# SHexCer 21:0

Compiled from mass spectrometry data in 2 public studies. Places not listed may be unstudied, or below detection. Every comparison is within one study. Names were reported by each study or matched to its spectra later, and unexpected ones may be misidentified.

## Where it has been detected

* epididymal adipose tissue (Mus musculus) | 1 study
* cerebral cortex (Mus musculus) | 1 study
* liver (Mus musculus) | 1 study

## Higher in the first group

* cerebral cortex of male C57BL/6J mice | aged (112 weeks) vs young (8 weeks) | 4.2-fold (n=5)